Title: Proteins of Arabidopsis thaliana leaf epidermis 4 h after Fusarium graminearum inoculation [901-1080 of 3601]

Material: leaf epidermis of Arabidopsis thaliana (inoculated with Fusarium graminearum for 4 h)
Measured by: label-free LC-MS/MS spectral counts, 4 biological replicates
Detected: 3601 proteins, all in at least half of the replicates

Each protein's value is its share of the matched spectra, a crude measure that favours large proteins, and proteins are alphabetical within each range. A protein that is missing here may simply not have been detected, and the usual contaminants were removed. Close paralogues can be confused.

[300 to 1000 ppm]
gene name	accession	protein name
ACX4	Q96329	Acyl-coenzyme A oxidase 4, peroxisomal
AGAL3	Q8VXZ7	Alpha-galactosidase 3
AIP1-2	Q9LV35	Actin-interacting protein 1-2
ALDH6B2	Q0WM29	Methylmalonate-semialdehyde dehydrogenase [acylating], mitochondrial
At1g09640	O04487	Probable elongation factor 1-gamma 1
At1g29470	Q6NPR7	Probable methyltransferase PMT24
At1g52510	AT1G52510	alpha/beta-Hydrolases superfamily protein
At1g52780	AT1G52780	Protein of unknown function (DUF2921)
At1g73230	Q9CAT7	Nascent polypeptide-associated complex subunit beta
At2g17340	Q949P3	Damage-control phosphatase At2g17340
At2g25970	AT2G25970	KH domain-containing protein
At2g40600	AT2G40600	appr-1-p processing enzyme family protein
At3g08030	AT3G08030	Protein of unknown function, DUF642
At3g54400	AT3G54400	Eukaryotic aspartyl protease family protein
At4g20840	Q9SVG3	Berberine bridge enzyme-like 21
At4g29120	Q9SZE1	Probable 3-hydroxyisobutyrate dehydrogenase-like 1, mitochondrial
At5g14260	AT5G14260	Rubisco methyltransferase family protein
BXL4	Q9FLG1	Beta-D-xylosidase 4
CBSX3	Q9LEV3	CBS domain-containing protein CBSX3, mitochondrial
CYCLASE2	Q94JT5	Cyclase-like protein 2
CYP19-4	Q8LDP4	Peptidyl-prolyl cis-trans isomerase CYP19-4
GC5	Q0WVL7	Golgin candidate 5
GLU2	Q9T0P4	Ferredoxin-dependent glutamate synthase 2, chloroplastic
GSTU13	Q9FUS6	Glutathione S-transferase U13
GSTZ1	Q9ZVQ3	Glutathione S-transferase Z1
HCF173	Q8W4D6	Protein HIGH CHLOROPHYLL FLUORESCENCE PHENOTYPE 173, chloroplastic
HEL	P43082	Hevein-like preproprotein
HOL1	Q0WP12	Thiocyanate methyltransferase 1
HS1	Q9LUV2	Stress-response A/B barrel domain-containing protein HS1
HSBP	Q8GW48	Heat shock factor-binding protein
IDH5	Q945K7	Isocitrate dehydrogenase [NAD] catalytic subunit 5, mitochondrial
ISA3	Q9M0S5	Isoamylase 3, chloroplastic
LTA3	Q0WQF7	Dihydrolipoyllysine-residue acetyltransferase component 1 of pyruvate dehydrogenase complex, mitochondrial
LTP1	Q42589	Non-specific lipid-transfer protein 1
NHL3	Q9FNH6	NDR1/HIN1-like protein 3
NMT3	Q9C6B9	Phosphoethanolamine N-methyltransferase 3
PAB4	O22173	Polyadenylate-binding protein 4
PBC1	Q9XI05	Proteasome subunit beta type-3-A
PHB4	Q9LK25	Prohibitin-4, mitochondrial
RABA2C	Q96283	Ras-related protein RABA2c
RER4	Q94CJ5	Protein RETICULATA-RELATED 4, chloroplastic
rpl14	P56792	Large ribosomal subunit protein uL14c
RPL30A	Q9C8F7	Large ribosomal subunit protein eL30z
RPL5A	Q8LBI1	Large ribosomal subunit protein uL18z
RPS20A	P49200	Small ribosomal subunit protein uS10z/uS10x
STR1	O64530	Thiosulfate/3-mercaptopyruvate sulfurtransferase 1, mitochondrial
SYP132	Q8VZU2	Syntaxin-132
SYT5	Q8L706	Synaptotagmin-5
UBC36	Q9FZ48	Ubiquitin-conjugating enzyme E2 36
UGT72B1	Q9M156	UDP-glycosyltransferase 72B1

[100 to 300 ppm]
symbol	accession	protein name
AGAL1	Q9FT97	Alpha-galactosidase 1
AHB2	O24521	Anaerobic nitrite reductase AHB2
AKHSDH1	Q9SA18	Bifunctional aspartokinase/homoserine dehydrogenase 1, chloroplastic
AKR2B	Q29Q26	Ankyrin repeat domain-containing protein 2B
ALDH10A9	Q9STS1	Aminoaldehyde dehydrogenase ALDH10A9, peroxisomal
ALEU	Q8H166	Thiol protease aleurain
AOC4	Q93ZC5	Allene oxide cyclase 4, chloroplastic
APG	Q9LU14	GDSL esterase/lipase APG
ASD1	Q9SG80	Alpha-L-arabinofuranosidase 1
At1g02360	AT1G02360	Chitinase family protein
At1g07750	AT1G07750	RmlC-like cupins superfamily protein
At1g31730	Q8L7A9	AP-4 complex subunit epsilon
At1g33811	Q8L5Z1	GDSL esterase/lipase At1g33811
At1g60420	O80763	Probable nucleoredoxin 1
At1g78820	Q9ZVA1	EP1-like glycoprotein 1
At2g35410	AT2G35410	RNA-binding (RRM/RBD/RNP motifs) family protein
At3g28270	Q9LHD9	UPF0496 protein At3g28270
At3g54440	AT3G54440	glycoside hydrolase family 2 protein
At3g58140	Q94K73	Phenylalanine--tRNA ligase, chloroplastic/mitochondrial
At4g15545	Q93W28	Uncharacterized protein At4g15545
At4g17470	AT4G17470	alpha/beta-Hydrolases superfamily protein
At4g24350	AT4G24350	Phosphorylase superfamily protein
At4g29700	AT4G29700	Alkaline-phosphatase-like family protein
At4g37300	AT4G37300	maternal effect embryo arrest 59
At5g01010	AT5G01010	EXPRESSED IN: 23 plant structures
At5g01750	Q9LZX1	Protein LURP-one-related 15
At5g12940	AT5G12940	Leucine-rich repeat (LRR) family protein
At5g20950	AT5G20950	Glycosyl hydrolase family protein
At5g43830	AT5G43830	Aluminium induced protein with YGL and LRDR motifs
At5g58490	AT5G58490	NAD(P)-binding Rossmann-fold superfamily protein
ATTI6	O22869	Defensin-like protein 197
BAM2	O65258	Beta-amylase 2, chloroplastic
BCB	Q07488	Blue copper protein
BETAB-AD	Q9SUS3	Beta-adaptin-like protein B
BGLU16	Q9M1D0	Beta-glucosidase 16
BIP2	Q39043	Heat shock 70 kDa protein BIP2
BRR2A	Q9SYP1	DExH-box ATP-dependent RNA helicase DExH12
BTF3	Q9SMW7	Basic transcription factor 3
CAND1	Q8L5Y6	Cullin-associated NEDD8-dissociated protein 1
CAP1	O65902	Cyclase-associated protein 1
CCH	O82089	Copper transport protein CCH
CER26	Q9SVM9	Protein ECERIFERUM 26
CLH1	O22527	Chlorophyllase-1
CP12-1	O22914	Calvin cycle protein CP12-1, chloroplastic
CSN4	Q8L5U0	COP9 signalosome complex subunit 4
CUT1	Q9XF43	3-ketoacyl-CoA synthase 6
CXE12	Q9SMN0	Probable carboxylesterase 12
CYCLASE1	Q93V74	Cyclase-like protein 1
CYN	O22683	Cyanate hydratase
CYP37	P82869	Peptidyl-prolyl cis-trans isomerase CYP37, chloroplastic
DDB1A	Q9M0V3	DNA damage-binding protein 1a
DHS2	Q00218	Phospho-2-dehydro-3-deoxyheptonate aldolase 2, chloroplastic
DSK2A	Q9SII9	Ubiquitin domain-containing protein DSK2a
DXR	Q9XFS9	1-deoxy-D-xylulose 5-phosphate reductoisomerase, chloroplastic
EDD1	Q8L785	Glycine--tRNA ligase, chloroplastic/mitochondrial 2
EGY2	Q9FFK3	Probable zinc metalloprotease EGY2, chloroplastic
EIF4G	Q76E23	Eukaryotic translation initiation factor 4G
ELI5	Q8RY79	Phenylacetaldehyde synthase
EMB1144	P57720	Chorismate synthase, chloroplastic
EMB3003	Q9C8P0	Dihydrolipoyllysine-residue acetyltransferase component 5 of pyruvate dehydrogenase complex, chloroplastic
EMB3004	Q9SQT8	Bifunctional 3-dehydroquinate dehydratase/shikimate dehydrogenase, chloroplastic
ERDJ2A	Q0WT48	DnaJ protein ERDJ2A
FKBP16-4	Q9SR70	Peptidyl-prolyl cis-trans isomerase FKBP16-4, chloroplastic
FLA13	Q9FFH6	Fasciclin-like arabinogalactan protein 13
GATA	Q9LI77	Glutamyl-tRNA(Gln) amidotransferase subunit A, chloroplastic/mitochondrial
GATB	Q9FV81	Glutamyl-tRNA(Gln) amidotransferase subunit B, chloroplastic/mitochondrial
GPX6	O48646	Probable phospholipid hydroperoxide glutathione peroxidase 6, mitochondrial
GRF3	P42644	14-3-3-like protein GF14 psi
GRXS17	Q9ZPH2	Monothiol glutaredoxin-S17
HHL1	Q8LDL0	Protein HHL1, chloroplastic
HISN4	Q9SZ30	Imidazole glycerol phosphate synthase hisHF, chloroplastic
HO1	O48782	Heme oxygenase 1, chloroplastic
HSP90-6	F4JFN3	Heat shock protein 90-6, mitochondrial
KIN2	P31169	Stress-induced protein KIN2
LHCB3	Q9S7M0	Chlorophyll a-b binding protein 3, chloroplastic
LPA3	Q8H0W0	Protein LPA3
MAP65-1	Q9FLP0	65-kDa microtubule-associated protein 1
MDH2	P57106	Malate dehydrogenase 2, cytoplasmic
MES2	O80476	Methylesterase 2
MPH1	Q9FL44	Protein MAINTENANCE OF PSII UNDER HIGH LIGHT 1
MS2	Q9SRV5	5-methyltetrahydropteroyltriglutamate--homocysteine methyltransferase 2
ndhS	Q9T0A4	NAD(P)H-quinone oxidoreductase subunit S, chloroplastic
NMT1	Q9LTR9	Glycylpeptide N-tetradecanoyltransferase 1
NUDT7	Q9SU14	Nudix hydrolase 7
PAB8	Q9FXA2	Polyadenylate-binding protein 8
PAP1	O81439	Probable plastid-lipid-associated protein 1, chloroplastic
PBD2	O24633	Proteasome subunit beta type-2-B
PDS	Q07356	15-cis-phytoene desaturase, chloroplastic/chromoplastic
PIP2-7	P93004	Aquaporin PIP2-7
PK	Q8W1X2	Pyridoxal kinase
PLAT2	Q9SIE7	PLAT domain-containing protein 2
PSB27-1	Q9LR64	Photosystem II repair protein PSB27-H1, chloroplastic
PSBT	Q39195	Photosystem II 5 kDa protein, chloroplastic
PURA1	Q9SKZ1	Transcription factor Pur-alpha 1
PYD3	Q8H183	Beta-ureidopropionase
QCR7-1	Q9SUU5	Cytochrome b-c1 complex subunit 7-1, mitochondrial
QPT	Q9ZU32	Nicotinate-nucleotide pyrophosphorylase [carboxylating], chloroplastic
RABA2A	O04486	Ras-related protein RABA2a
RAD23D	Q84L30	Ubiquitin receptor RAD23d
RH37	Q84W89	DEAD-box ATP-dependent RNA helicase 37
RHD3	P93042	Protein ROOT HAIR DEFECTIVE 3
RHM2	Q9LPG6	Trifunctional UDP-glucose 4,6-dehydratase/UDP-4-keto-6-deoxy-D-glucose 3,5-epimerase/UDP-4-keto-L-rhamnose-reductase RHM2
RPL15A	O23515	Large ribosomal subunit protein eL15z
RPL23AA	Q8LD46	Large ribosomal subunit protein uL23z
RPL35AB	Q9FZH0	Large ribosomal subunit protein eL33z
RPN10	P55034	26S proteasome non-ATPase regulatory subunit 4 homolog
RPN12A	Q9SGW3	26S proteasome non-ATPase regulatory subunit 8 homolog A
RPN6	Q9LP45	26S proteasome non-ATPase regulatory subunit 11 homolog
rps2	P56797	Small ribosomal subunit protein uS2c
rps4	P56799	Small ribosomal subunit protein uS4c
rps7-A	P61841	Small ribosomal subunit protein uS7cz/uS7cy
RPS7B	Q9M885	Small ribosomal subunit protein eS7y
SAM1	P23686	S-adenosylmethionine synthase 1
SAR1B	Q01474	Small COPII coat GTPase SAR1B
SBE2.1	O23647	1,4-alpha-glucan-branching enzyme 2-1, chloroplastic/amyloplastic
SDP6	Q9SS48	Glycerol-3-phosphate dehydrogenase SDP6, mitochondrial
SSU1	Q9ZW85	3-isopropylmalate dehydratase small subunit 1
SUR1	Q9SIV0	S-alkyl-thiohydroximate lyase SUR1
TIC214	P56785	Protein TIC 214
TIF3H1	Q9C5Z2	Eukaryotic translation initiation factor 3 subunit H
TL20.3	Q8H1Q1	Thylakoid lumenal protein TL20.3, chloroplastic
TOL1	Q9LFL3	TOM1-like protein 1
TPC1	Q94KI8	Two pore calcium channel protein 1
TUBB6	P29514	Tubulin beta-6 chain
UGT79B2	Q9T080	UDP-glycosyltransferase 79B2
VHA-B2	Q9SZN1	V-type proton ATPase subunit B2
VHA-d1	Q9LJI5	V-type proton ATPase subunit d1
VPS35A	Q7X659	Vacuolar protein sorting-associated protein 35A
VSR3	O80977	Vacuolar-sorting receptor 3
VTC4	Q9M8S8	Inositol-phosphate phosphatase